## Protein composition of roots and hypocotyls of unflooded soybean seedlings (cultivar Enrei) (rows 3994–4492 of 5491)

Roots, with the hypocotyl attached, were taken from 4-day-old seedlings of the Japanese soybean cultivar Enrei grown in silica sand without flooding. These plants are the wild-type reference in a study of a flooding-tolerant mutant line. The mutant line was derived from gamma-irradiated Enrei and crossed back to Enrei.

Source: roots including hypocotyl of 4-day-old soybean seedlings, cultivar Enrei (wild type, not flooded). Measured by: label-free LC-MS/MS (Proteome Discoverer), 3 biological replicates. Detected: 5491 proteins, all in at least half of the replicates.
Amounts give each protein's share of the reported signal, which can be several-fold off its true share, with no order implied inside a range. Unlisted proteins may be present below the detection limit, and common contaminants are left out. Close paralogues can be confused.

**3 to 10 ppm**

| gene | description |
| --- | --- |
| A0A024FRX1 | Glycosyltransferase |
| C6FF81 | Non-specific serine/threonine protein kinase |
| C6SVN5 | Phytocyanin domain-containing protein |
| C6SWQ4 | Proteasome subunit beta |
| C6SY72 | SWIB domain-containing protein |
| C6SYL5 | SHSP domain-containing protein |
| C6SZ73 | Protein RER1 |
| C6SZI6 | Lipocln_cytosolic_FA-bd_dom domain-containing protein |
| C6T2R8 | glutathione transferase |
| C6T306 | 60S ribosomal protein L18a |
| C6T319 | DUF2012 domain-containing protein |
| C6T470 | Uncharacterized protein |
| C6T5T1 | Plant basic secretory protein (BSP) family protein |
| C6T828 | Short-chain dehydrogenase/reductase |
| C6TBD2 | Vacuolar protein sorting-associated protein 28 homolog |
| C6TFN8 | S1 motif domain-containing protein |
| C6TGB4 | Uncharacterized protein |
| C6TGL6 | Transmembrane protein 33 homolog |
| C6THR5 | Peroxin-14 |
| C6TIG1 | Ribosome-recycling factor, chloroplastic |
| C6TIL1 | Probable 6-phosphogluconolactonase |
| C6TJ56 | Protein arginine N-methyltransferase PRMT10 |
| C6TK48 | Uncharacterized protein |
| C6TKA2 | IST1-like protein |
| C6TMK9 | Uncharacterized protein |
| C6TNB6 | Transaldolase |
| C6TND4 | RRM domain-containing protein |
| copz2 | Coatomer subunit zeta |
| DHFR-TS | Bifunctional dihydrofolate reductase-thymidylate synthase |
| F6'H1 | Putative Fe(II)-and 2-oxoglutaratedependent dioxygenase |
| FtsH9 | Filamentation temperature-sensitive H |
| G6PDH8 | Glucose-6-phosphate 1-dehydrogenase |
| GLYMA_01G054000 | Eukaryotic translation initiation factor 5A |
| GLYMA_01G206200 | Ubiquitin carboxyl-terminal hydrolase |
| GLYMA_01G231900 | Rieske domain-containing protein |
| GLYMA_02G113900 | ANK_REP_REGION domain-containing protein |
| GLYMA_02G186900 | EF-hand domain-containing protein |
| GLYMA_02G244000 | Glutamine synthetase |
| GLYMA_02G257200 | Phosphoinositide phospholipase C |
| GLYMA_03G004300 | FSH1 domain-containing protein |
| GLYMA_03G029400 | Pectinesterase |
| GLYMA_03G059600 | ADH_N domain-containing protein |
| GLYMA_03G129700 | Cystathionine beta-lyase, chloroplastic |
| GLYMA_03G144500 | Uncharacterized protein |
| GLYMA_03G173800 | TPR_REGION domain-containing protein |
| GLYMA_03G208700 | Zerumbone synthase |
| GLYMA_04G167900 | Chlorophyll a-b binding protein, chloroplastic |
| GLYMA_05G011600 | Protein kinase domain-containing protein |
| GLYMA_05G037400 | Peroxin-14 |
| GLYMA_05G063900 | Enoyl-CoA hydratase |
| GLYMA_05G133100 | HECT-type E3 ubiquitin transferase |
| GLYMA_05G184100 | Ribosomal_L6e_N domain-containing protein |
| GLYMA_05G222000 | Galacturonokinase |
| GLYMA_05G238000 | 40S ribosomal protein S7 |
| GLYMA_06G098700 | HECT-type E3 ubiquitin transferase |
| GLYMA_06G141300 | NAB domain-containing protein |
| GLYMA_06G176900 | Elongation factor Tu |
| GLYMA_06G188000 | 5-formyltetrahydrofolate cyclo-ligase |
| GLYMA_06G240100 | Probable bifunctional methylthioribulose-1-phosphate dehydratase/enolase-phosphatase E1 |
| GLYMA_07G041100 | Exocyst subunit Exo70 family protein |
| GLYMA_07G043600 | SHSP domain-containing protein |
| GLYMA_07G060800 | Copper ion binding |
| GLYMA_07G088300 | Cell wall hydroxyproline-rich glycoprotein |
| GLYMA_07G139900 | glutathione transferase |
| GLYMA_07G211100 | Abhydrolase_3 domain-containing protein |
| GLYMA_08G034700 | Protein phosphatase 1 regulatory subunit pprA |
| GLYMA_08G104200 | REF/SRPP-like protein |
| GLYMA_08G133800 | Ras-related protein Rab11A |
| GLYMA_08G178900 | CG-1 domain-containing protein |
| GLYMA_08G343900 | Uncharacterized protein |
| GLYMA_09G011100 | Inositol-1-monophosphatase |
| GLYMA_09G021200 | CAP-Gly domain-containing protein |
| GLYMA_09G022900 | Peroxidase |
| GLYMA_09G080100 | CMP/dCMP-type deaminase domain-containing protein |
| GLYMA_09G184500 | NADH dehydrogenase [ubiquinone] 1 beta subcomplex subunit 10-B |
| GLYMA_09G187600 | Nudix hydrolase domain-containing protein |
| GLYMA_09G200700 | Exostosin domain-containing protein |
| GLYMA_09G240600 | Uncharacterized protein |
| GLYMA_10G044000 | ADF-H domain-containing protein |
| GLYMA_10G169600 | F-box domain-containing protein |
| GLYMA_10G289800 | Elongator complex protein 1 |
| GLYMA_11G061000 | SHNi-TPR domain-containing protein |
| GLYMA_11G106400 | Peptidyl-prolyl cis-trans isomerase |
| GLYMA_11G151800 | Cellulose synthase-like protein G1 |
| GLYMA_11G153800 | Annexin |
| GLYMA_11G208000 | Uncharacterized protein |
| GLYMA_12G013100 | SHSP domain-containing protein |
| GLYMA_12G072500 | Arogenate dehydratase |
| GLYMA_12G151400 | Thioredoxin domain-containing protein |
| GLYMA_13G212700 | Procollagen-proline 4-dioxygenase |
| GLYMA_13G269000 | Uncharacterized protein |
| GLYMA_13G289300 | Ras-related protein Rab11D |
| GLYMA_13G331300 | Malectin_like domain-containing protein |
| GLYMA_14G038300 | Cysteine proteinase inhibitor |
| GLYMA_14G211300 | Usp domain-containing protein |
| GLYMA_15G026500 | Lipoxygenase |
| GLYMA_15G051500 | Fn3_like domain-containing protein |
| GLYMA_16G079500 | DUF7722 domain-containing protein |
| GLYMA_16G096300 | Enoyl reductase (ER) domain-containing protein |
| GLYMA_16G217300 | Uncharacterized protein |
| GLYMA_17G045500 | Eukaryotic translation initiation factor 3 subunit K |
| GLYMA_17G091300 | RNase III domain-containing protein |
| GLYMA_17G111100 | AAI domain-containing protein |
| GLYMA_17G124500 | Tr-type G domain-containing protein |
| GLYMA_17G223300 | Uncharacterized protein |
| GLYMA_18G017600 | ABC transporter D family member 1 |
| GLYMA_18G105500 | Uncharacterized protein |
| GLYMA_18G149700 | Glyco_transf_28 domain-containing protein |
| GLYMA_18G184600 | Fe2OG dioxygenase domain-containing protein |
| GLYMA_18G237600 | Uncharacterized protein |
| GLYMA_19G012900 | HMA domain-containing protein |
| GLYMA_19G207500 | OTU domain-containing protein |
| GLYMA_20G057600 | NADH-cytochrome b5 reductase |
| GLYMA_20G124000 | BRO1 domain-containing protein |
| GLYMA_20G153900 | PfkB domain-containing protein |
| GLYMA_20G196900 | Superoxide dismutase |
| GLYMA_U001900 | Carboxypeptidase |
| Gm4CL-3 | 4-coumarate:CoA ligase isoenzyme 3 |
| GMP2 | NTP_transferase domain-containing protein |
| Gmpdiq-1a | Sulfhydryl oxidase |
| GSTU26 | Glutathione S-transferase GST 7 |
| HDA7 | Histone deacetylase |
| hemG | Protoporphyrinogen oxidase |
| L1 | Cysteine proteinase inhibitor |
| LOC100127420 | 15-cis-phytoene desaturase, chloroplastic/chromoplastic |
| LOC100305375 | Uncharacterized protein |
| LOC100305597 | G10 protein |
| LOC100305741 | Large ribosomal subunit protein uL29c |
| LOC100306274 | Uncharacterized protein |
| LOC100306321 | OCRE domain-containing protein |
| LOC100306515 | L51_S25_CI-B8 domain-containing protein |
| LOC100499736 | Outer envelope pore protein 16, chloroplastic |
| LOC100499757 | 40S ribosomal protein S7 |
| LOC100499781 | 40S ribosomal protein S15 |
| LOC100499797 | Cysteine proteinase |
| LOC100500478 | Nucleoside diphosphate kinase |
| LOC100500562 | Trm112p-like protein |
| LOC100527095 | Phosphoglycerate mutase-like protein 1 |
| LOC100527197 | Usp domain-containing protein |
| LOC100527220 | RRM domain-containing protein |
| LOC100527283 | Glutathione peroxidase |
| LOC100527357 | Usp domain-containing protein |
| LOC100527403 | 4HBT domain-containing protein |
| LOC100527792 | Armadillo repeat-containing protein 6 |
| LOC100775183 | C2 NT-type domain-containing protein |
| LOC100775382 | NmrA domain-containing protein |
| LOC100775420 | Cysteine synthase |
| LOC100775478 | Uncharacterized protein |
| LOC100775661 | Uncharacterized protein |
| LOC100775674 | Hexosyltransferase |
| LOC100775852 | WD40 repeat-containing protein SMU1 |
| LOC100775998 | Translation initiation factor eIF2B subunit delta |
| LOC100776095 | AAA domain-containing protein |
| LOC100776213 | F-box domain-containing protein |
| LOC100776352 | C2H2-type domain-containing protein |
| LOC100776393 | Methyltransf_11 domain-containing protein |
| LOC100776416 | Glycosyltransferase |
| LOC100776502 | Zeta-carotene desaturase |
| LOC100776652 | Calreticulin |
| LOC100776763 | Clathrin heavy chain |
| LOC100776785 | MBD domain-containing protein |
| LOC100776843 | CDK5RAP3-like protein |
| LOC100776879 | C2 domain-containing protein |
| LOC100777000 | UBX domain-containing protein |
| LOC100777048 | Mitochondrial adenine nucleotide transporter ADNT1 |
| LOC100777157 | Spermidine hydroxycinnamoyl transferase |
| LOC100777200 | Threonine dehydratase |
| LOC100777365 | PCI domain-containing protein |
| LOC100777464 | DUF1421 domain-containing protein |
| LOC100777531 | PX domain-containing protein |
| LOC100777576 | RING-type E3 ubiquitin transferase |
| LOC100777607 | J domain-containing protein |
| LOC100777733 | Peroxidase |
| LOC100777735 | Exocyst subunit Exo70 family protein |
| LOC100777751 | Thioredox_DsbH domain-containing protein |
| LOC100777899 | HECT-type E3 ubiquitin transferase |
| LOC100778239 | Ribonuclease T(2) |
| LOC100778321 | Phosphoglucomutase (alpha-D-glucose-1,6-bisphosphate-dependent) |
| LOC100778421 | Saposin B-type domain-containing protein |
| LOC100778453 | FHA domain-containing protein |
| LOC100778482 | Xyloglucan endotransglucosylase/hydrolase |
| LOC100778705 | Pentacotripeptide-repeat region of PRORP domain-containing protein |
| LOC100778776 | Nucleoporin Nup43 |
| LOC100779042 | Ubiquitin-like domain-containing protein |
| LOC100779047 | RPOLD domain-containing protein |
| LOC100779145 | Phenylalanyl-tRNA synthetase |
| LOC100779149 | Vacuolar protein sorting-associated protein 51 homolog |
| LOC100779224 | Endo-1,3(4)-beta-glucanase |
| LOC100779598 | PMR5N domain-containing protein |
| LOC100779706 | RNA helicase |
| LOC100780151 | CRAL-TRIO domain-containing protein |
| LOC100780358 | BAHD acyltransferase DCR |
| LOC100780497 | Mitochondrial acidic protein MAM33 |
| LOC100780915 | Lipase_GDSL domain-containing protein |
| LOC100780958 | t-SNARE coiled-coil homology domain-containing protein |
| LOC100781090 | RNA helicase |
| LOC100781306 | Aladin seven-bladed propeller domain-containing protein |
| LOC100781421 | Phospholipid-transporting ATPase |
| LOC100781444 | Uncharacterized protein |
| LOC100781618 | Glutamine amidotransferase type-1 domain-containing protein |
| LOC100782104 | Xyloglucan endotransglucosylase/hydrolase |
| LOC100782242 | Clp R domain-containing protein |
| LOC100782357 | WD_REPEATS_REGION domain-containing protein |
| LOC100782579 | PCI domain-containing protein |
| LOC100782902 | 60S ribosomal protein L3 |
| LOC100782999 | K Homology domain-containing protein |
| LOC100783162 | Cellulose synthase |
| LOC100783515 | Peptide N-acetyl-beta-D-glucosaminyl asparaginase amidase A N-terminal domain-containing protein |
| LOC100783611 | Ubiquitin-like domain-containing protein |
| LOC100783662 | NOT2_3_5 domain-containing protein |
| LOC100783802 | Ubiquinone biosynthesis O-methyltransferase, mitochondrial |
| LOC100783822 | Heat shock cognate 70 kDa protein |
| LOC100783870 | Elongator complex protein 2 |
| LOC100784234 | 4-coumarate--CoA ligase-like 9 |
| LOC100784238 | Uncharacterized protein |
| LOC100784284 | GRAM domain-containing protein |
| LOC100784373 | Auxin response factor |
| LOC100784576 | Phospholipid scramblase |
| LOC100784693 | Uncharacterized protein |
| LOC100784791 | K Homology domain-containing protein |
| LOC100785453 | RCK N-terminal domain-containing protein |
| LOC100785539 | Geranylgeranyl pyrophosphate synthase |
| LOC100785622 | Tubulin alpha chain |
| LOC100785627 | Methyltransf_11 domain-containing protein |
| LOC100785901 | Calnexin homolog |
| LOC100785970 | Poly(A)-specific ribonuclease |
| LOC100786017 | Fe2OG dioxygenase domain-containing protein |
| LOC100786061 | IAA-alanine resistance protein 1 |
| LOC100786092 | MIF4G domain-containing protein |
| LOC100786167 | Lactamase_B domain-containing protein |
| LOC100786385 | Phosphotransferase |
| LOC100786716 | Eukaryotic translation initiation factor 3 subunit F |
| LOC100786733 | 40S ribosomal protein S12 |
| LOC100786893 | Uncharacterized protein |
| LOC100787097 | Aspartate carbamoyltransferase |
| LOC100787339 | Hexosyltransferase |
| LOC100787459 | Chlorophyll synthase, chloroplastic |
| LOC100787545 | RNA helicase |
| LOC100787635 | Methyltransferase |
| LOC100788150 | Vesicle-fusing ATPase |
| LOC100788250 | Thiaminase-2/PQQC domain-containing protein |
| LOC100788515 | RRM domain-containing protein |
| LOC100788562 | Peroxidase |
| LOC100788589 | Neutral ceramidase |
| LOC100788744 | Uncharacterized protein |
| LOC100788780 | Non-specific serine/threonine protein kinase |
| LOC100788897 | Exocyst complex component Sec10 |
| LOC100789340 | Cysteine desulfurase |
| LOC100789360 | Beta-glucosidase |
| LOC100789421 | Uncharacterized protein |
| LOC100790207 | Xpo1 domain-containing protein |
| LOC100790323 | HP domain-containing protein |
| LOC100790416 | Uncharacterized protein |
| LOC100790467 | EGF_CA domain-containing protein |
| LOC100790626 | Ribosomal_L12 domain-containing protein |
| LOC100790986 | Gamma-soluble NSF attachment protein |
| LOC100791015 | Phosphoenolpyruvate carboxykinase (ATP) |
| LOC100791245 | Peptidase A1 domain-containing protein |
| LOC100791303 | ATP-dependent Clp protease proteolytic subunit |
| LOC100791331 | Rhodanese domain-containing protein |
| LOC100791341 | Chorismate mutase |
| LOC100791634 | MAR-binding filament-like protein 1-1 |
| LOC100791851 | Gfo/Idh/MocA-like oxidoreductase N-terminal domain-containing protein |
| LOC100791893 | PCI domain-containing protein |
| LOC100792002 | Transmembrane 9 superfamily member |
| LOC100792137 | UDP-glucose 4-epimerase |
| LOC100792174 | 60S ribosomal protein L3 |
| LOC100792247 | Ribosomal_L18e/L15P domain-containing protein |
| LOC100792380 | MlaD domain-containing protein |
| LOC100792471 | Lipoyl-binding domain-containing protein |
| LOC100793279 | Vacuolar protein sorting-associated protein 11 homolog |
| LOC100793645 | Lipase_GDSL domain-containing protein |
| LOC100793755 | PCI domain-containing protein |
| LOC100793908 | PKS_ER domain-containing protein |
| LOC100794021 | DNA helicase |
| LOC100794304 | SUMO-activating enzyme subunit |
| LOC100794462 | USP domain-containing protein |
| LOC100794470 | Nop domain-containing protein |
| LOC100794530 | MICOS complex subunit MIC60 |
| LOC100794600 | Alpha-dioxygenase 1 |
| LOC100794693 | DUF7792 domain-containing protein |
| LOC100795114 | MoCF_biosynth domain-containing protein |
| LOC100795205 | Cation chloride cotransporter |
| LOC100795235 | V-type proton ATPase subunit E |
| LOC100795286 | Phosphoserine aminotransferase |
| LOC100795884 | Phosphatidate phosphatase |
| LOC100796140 | Outer envelope pore protein 16, chloroplastic |
| LOC100796207 | LRRNT_2 domain-containing protein |
| LOC100796317 | C2H2-type domain-containing protein |
| LOC100796541 | Glucose-6-phosphate 1-dehydrogenase |
| LOC100796673 | Sec8_exocyst domain-containing protein |
| LOC100796717 | Glucose-1-phosphate adenylyltransferase |
| LOC100796740 | Uncharacterized protein |
| LOC100796877 | FAD-binding FR-type domain-containing protein |
| LOC100797043 | Phospholipase A(1) LCAT3 |
| LOC100797124 | ABC transporter B family member 19 |
| LOC100797166 | Elongation factor Ts, mitochondrial |
| LOC100797201 | RING-type E3 ubiquitin transferase |
| LOC100797338 | Soyasaponin III rhamnosyltransferase |
| LOC100797904 | phospholipase A2 |
| LOC100797930 | S5A_REDUCTASE domain-containing protein |
| LOC100798089 | RRM domain-containing protein |
| LOC100798090 | Uncharacterized protein |
| LOC100798134 | Glucose-6-phosphate isomerase |
| LOC100798676 | NADPH--cytochrome P450 reductase |
| LOC100798741 | Zinc finger ZPR1-type domain-containing protein |
| LOC100798825 | Pentacotripeptide-repeat region of PRORP domain-containing protein |
| LOC100798978 | Protein RETICULATA-RELATED 3, chloroplastic |
| LOC100799053 | PPR_long domain-containing protein |
| LOC100799218 | Serine/threonine-protein phosphatase |
| LOC100799285 | Abhydrolase_3 domain-containing protein |
| LOC100799460 | NTP_transferase domain-containing protein |
| LOC100799721 | Epimerase domain-containing protein |
| LOC100799789 | TPR_REGION domain-containing protein |
| LOC100799836 | ribose-phosphate diphosphokinase |
| LOC100800404 | Large ribosomal subunit protein uL23m |
| LOC100800411 | Uncharacterized protein |
| LOC100800451 | Lipoxygenase |
| LOC100800510 | EF-hand domain-containing protein |
| LOC100800753 | Uroporphyrinogen decarboxylase |
| LOC100800781 | Uncharacterized protein |
| LOC100800901 | IST1-like protein |
| LOC100801303 | Glycosyltransferase |
| LOC100801306 | Arf-GAP domain-containing protein |
| LOC100801333 | RRM domain-containing protein |
| LOC100801556 | POTRA domain-containing protein |
| LOC100801580 | Uncharacterized protein |
| LOC100801598 | Aspartic proteinase |
| LOC100801622 | Phosphatidylinositol-3,4,5-trisphosphate 3-phosphatase |
| LOC100801743 | 4-hydroxy-3-methylbut-2-en-1-yl diphosphate synthase (ferredoxin), chloroplastic |
| LOC100801862 | EngC GTPase domain-containing protein |
| LOC100801940 | Hexosyltransferase |
| LOC100802286 | Protein TIC 22, chloroplastic |
| LOC100802432 | Anamorsin homolog |
| LOC100802507 | CCR4-NOT transcription complex subunit 10 |
| LOC100802751 | Protein ECERIFERUM 7 |
| LOC100802878 | Lon protease homolog, mitochondrial |
| LOC100802879 | Threonyl-tRNA synthetase |
| LOC100802915 | Secoisolariciresinol dehydrogenase |
| LOC100803121 | Uncharacterized protein |
| LOC100803282 | ENTH domain-containing protein |
| LOC100803385 | Nsp1_C domain-containing protein |
| LOC100803581 | Oxidored_FMN domain-containing protein |
| LOC100803949 | Leucine zipper-EF-hand-containing transmembrane protein 1 |
| LOC100804189 | Glycosyltransferase |
| LOC100804389 | Dihydroorotase |
| LOC100804453 | Protein CROWDED NUCLEI 4 |
| LOC100804508 | EF-hand domain-containing protein |
| LOC100804892 | PKS_ER domain-containing protein |
| LOC100804975 | DNA-directed RNA polymerase subunit |
| LOC100805032 | Senescence domain-containing protein |
| LOC100805119 | Protein kinase domain-containing protein |
| LOC100805370 | PX domain-containing protein |
| LOC100805448 | S-adenosylmethionine synthase |
| LOC100805476 | Methyltransferase type 11 domain-containing protein |
| LOC100805556 | Citrate synthase |
| LOC100805704 | 1-acylglycerol-3-phosphate O-acyltransferase |
| LOC100805745 | UBA domain-containing protein |
| LOC100805930 | Hydroxyisourate hydrolase |
| LOC100806069 | Glycosyltransferase |
| LOC100806169 | Iron-sulfur cluster assembly protein |
| LOC100806175 | U-box domain-containing protein |
| LOC100806226 | ABC transporter domain-containing protein |
| LOC100806468 | AAA domain-containing protein |
| LOC100806517 | Nuclear pore complex protein NUP214 |
| LOC100806599 | Vta1/callose synthase N-terminal domain-containing protein |
| LOC100806613 | VOC domain-containing protein |
| LOC100806780 | Pentacotripeptide-repeat region of PRORP domain-containing protein |
| LOC100806812 | [Acyl-carrier-protein] S-malonyltransferase |
| LOC100806987 | NAB domain-containing protein |
| LOC100807075 | MHD domain-containing protein |
| LOC100807194 | acetyl-CoA C-acyltransferase |
| LOC100807195 | MORF/ORRM1/DAG-like MORF domain-containing protein |
| LOC100807384 | TPR_REGION domain-containing protein |
| LOC100807525 | C2 domain-containing protein |
| LOC100807557 | Sec23/Sec24 trunk domain-containing protein |
| LOC100807616 | O-fucosyltransferase family protein |
| LOC100807674 | Amidase domain-containing protein |
| LOC100807801 | C2 domain-containing protein |
| LOC100807922 | ThiF domain-containing protein |
| LOC100807947 | WD_REPEATS_REGION domain-containing protein |
| LOC100808045 | Uncharacterized protein |
| LOC100808181 | SPX domain-containing protein |
| LOC100808834 | Uncharacterized protein |
| LOC100808863 | Cytochrome b561 and DOMON domain-containing protein |
| LOC100808899 | 6-hydroxymethyl-7,8-dihydropterin pyrophosphokinase |
| LOC100808935 | poly(A)-specific ribonuclease |
| LOC100808947 | TPR_REGION domain-containing protein |
| LOC100809116 | BEACH domain-containing protein |
| LOC100809122 | tRNA (guanine-N(7)-)-methyltransferase non-catalytic subunit |
| LOC100809243 | Altered inheritance of mitochondria protein 24, mitochondrial |
| LOC100809275 | PH domain-containing protein |
| LOC100809289 | Vacuolar protein sorting-associated protein 35 |
| LOC100809450 | CRAL-TRIO domain-containing protein |
| LOC100809465 | Serine/threonine-protein phosphatase |
| LOC100809547 | Arginine biosynthesis bifunctional protein ArgJ, chloroplastic |
| LOC100809666 | Trafficking protein particle complex subunit 8 |
| LOC100809851 | tRNA-binding domain-containing protein |
| LOC100809869 | Rab-GAP TBC domain-containing protein |
| LOC100809906 | C3H1-type domain-containing protein |
| LOC100810001 | Dymeclin |
| LOC100810089 | PKS_ER domain-containing protein |
| LOC100810270 | Lipoxygenase |
| LOC100810373 | Phosphomevalonate kinase |
| LOC100810418 | Uncharacterized protein |
| LOC100810477 | GYF domain-containing protein |
| LOC100810495 | Uncharacterized protein |
| LOC100810503 | L-ascorbate oxidase |
| LOC100810742 | Uncharacterized protein |
| LOC100810791 | NPH3 domain-containing protein |
| LOC100810905 | Hexosyltransferase |
| LOC100811054 | Folylpolyglutamate synthase |
| LOC100811265 | Lysine ketoglutarate reductase trans-splicing related 1 |
| LOC100811435 | Hydrolase_4 domain-containing protein |
| LOC100811473 | 1,3-beta-glucan synthase |
| LOC100811490 | Protein kinase domain-containing protein |
| LOC100811513 | Pyruvate dehydrogenase E1 component subunit beta |
| LOC100811545 | DNA helicase |
| LOC100811576 | Microsomal prostaglandin E synthase 2 |
| LOC100811678 | BAT2 N-terminal domain-containing protein |
| LOC100811745 | Crooked neck protein |
| LOC100811753 | Nucleoside diphosphate kinase |
| LOC100811898 | FAD-binding PCMH-type domain-containing protein |
| LOC100811899 | UDP-glucose:glycoprotein glucosyltransferase |
| LOC100812076 | Tubulin-folding cofactor C |
| LOC100812785 | Guanine nucleotide exchange factor SPIKE 1 |
| LOC100813162 | Glutamyl-tRNA(Gln) amidotransferase subunit B, chloroplastic/mitochondrial |
| LOC100813164 | AAA domain-containing protein |
| LOC100813266 | Actin-related protein 7 |
| LOC100813417 | ABC transporter domain-containing protein |
| LOC100813426 | HTH La-type RNA-binding domain-containing protein |
| LOC100813786 | RING-type E3 ubiquitin transferase |
| LOC100813837 | PMR5N domain-containing protein |
| LOC100814061 | FRIGIDA-like protein |
| LOC100814313 | Potassium transporter |
| LOC100814792 | Proteasome inhibitor PI31 subunit |
| LOC100814903 | NB-ARC domain-containing protein |
| LOC100814952 | Glyco_transf_20 domain-containing protein |
| LOC100815059 | PMR5N domain-containing protein |
| LOC100815070 | Fructose-bisphosphate aldolase |
| LOC100815107 | Importin N-terminal domain-containing protein |
| LOC100815245 | Protein-serine/threonine phosphatase |
| LOC100815584 | 5'-nucleotidase |
| LOC100815598 | COP1-interacting protein 7 |
| LOC100815606 | PSP domain-containing protein |
| LOC100815823 | Fe2OG dioxygenase domain-containing protein |
| LOC100815825 | Cellulose synthase-like protein E1 |
| LOC100816041 | Uncharacterized protein |
| LOC100816401 | Protein GPR107 |
| LOC100816686 | PMEI domain-containing protein |
| LOC100816696 | Amine oxidase domain-containing protein |
| LOC100816705 | Uncharacterized protein |
| LOC100816854 | Reticulon-like protein |
| LOC100816887 | ER membrane protein complex subunit 3 |
| LOC100816933 | Mur_ligase_M domain-containing protein |
| LOC100816956 | NADH dehydrogenase [ubiquinone] 1 alpha subcomplex assembly factor 3 |
| LOC100817021 | Spermidine sinapoyl-CoA acyltransferase |
| LOC100817031 | Protein RER1 |
| LOC100817075 | AP-1 complex subunit gamma |
| LOC100817199 | COP1-interacting protein 7 |
| LOC100817228 | ATP citrate synthase |
| LOC100817238 | 1,4-alpha-D-glucan glucanohydrolase |
| LOC100817281 | OPA3-like protein |
| LOC100817394 | Eukaryotic translation initiation factor 3 subunit B |
| LOC100817569 | C2H2-type domain-containing protein |
| LOC100817795 | Protein kinase domain-containing protein |
| LOC100817823 | Aldo_ket_red domain-containing protein |
| LOC100817833 | Uncharacterized protein |
| LOC100818012 | Ubiquitin receptor RAD23 |
| LOC100818326 | RNA helicase |
| LOC100818365 | Peptidase A1 domain-containing protein |
| LOC100818529 | Pectate lyase superfamily protein domain-containing protein |
| LOC100818764 | Elongator complex protein 3 |
| LOC100818776 | Branched-chain-amino-acid aminotransferase |
| LOC100818828 | type I protein arginine methyltransferase |
| LOC100819194 | LEA_2 domain-containing protein |
| LOC100819216 | Uncharacterized protein |
| LOC100819324 | Plasma membrane ATPase |
| LOC100819383 | Uncharacterized protein |
| LOC100819513 | Glutamine amidotransferase type-2 domain-containing protein |
| LOC100819526 | PCI domain-containing protein |
| LOC100819672 | RRM domain-containing protein |
| LOC100819760 | Ubiquitin-like modifier-activating enzyme 5 |
| LOC100819942 | HATPase_c domain-containing protein |
| LOC100819985 | Lipase_GDSL domain-containing protein |
| LOC100820244 | J domain-containing protein |
| LOC100820340 | Peroxidase |
| LOC100820475 | Uncharacterized protein |
| LOC102668807 | Lipase_GDSL domain-containing protein |
| LOC106795489 | BED-type domain-containing protein |
| maf1 | MFP1 attachment factor 1 |
| odc1 | Ornithine decarboxylase |
| PEPC4 | Phosphoenolpyruvate carboxylase |
| Q06A75 | PHD5 |
| rpl16 | Large ribosomal subunit protein uL16c |
| rpoA | DNA-directed RNA polymerase subunit alpha |
| rps1 | S1 ribosomal protein |
| SEOS | Sieve element occlusion s |
| SLD1.4 | Cytochrome b5 heme-binding domain-containing protein |